HEY1 – Hairy/enhancer-of-split related with YRPW motif protein 1 in Homo sapiens

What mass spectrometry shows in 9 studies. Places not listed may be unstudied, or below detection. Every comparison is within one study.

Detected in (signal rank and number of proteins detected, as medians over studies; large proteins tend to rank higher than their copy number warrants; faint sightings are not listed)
HEK293T cells | rank 4300 of 8100 (4 studies, 3600 to 6200)
RD cells | rank 4600 of 7700 (2 studies, 3500 to 5700)

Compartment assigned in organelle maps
nucleus | HEK293 cells

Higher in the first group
human HEK293T cells; MG132 vs DMSO in cysteine-free medium: quantified only in MG132 cys-free (n=4)

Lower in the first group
human U251 glioblastoma cells under continuous temozolomide treatment; temozolomide for 3 days vs untreated: 2.2-fold (n=5)
human U251 glioblastoma cells under continuous temozolomide treatment; temozolomide for 6 days vs untreated: 3.3-fold (n=5)
human U251 glioblastoma cells under continuous temozolomide treatment; temozolomide for 10 days vs untreated: 1.9-fold (n=5)
human U251 glioblastoma cells under continuous temozolomide treatment; temozolomide for 21 days vs untreated: 2.1-fold (n=5)

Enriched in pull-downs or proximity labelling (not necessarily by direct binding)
streptavidin pull-downs of biotinylated proteins from human HEK293T cells expressing miniTurbo fusions; MAFG miniTurbo pull-down (DMSO) vs NLS-miniTurbo control: quantified only in MAFG DMSO (n=2)
streptavidin pull-downs of biotinylated proteins from human HEK293T cells expressing miniTurbo fusions; ZNF746 miniTurbo pull-down (DMSO) vs NLS-miniTurbo control: quantified only in ZNF746 DMSO (n=3)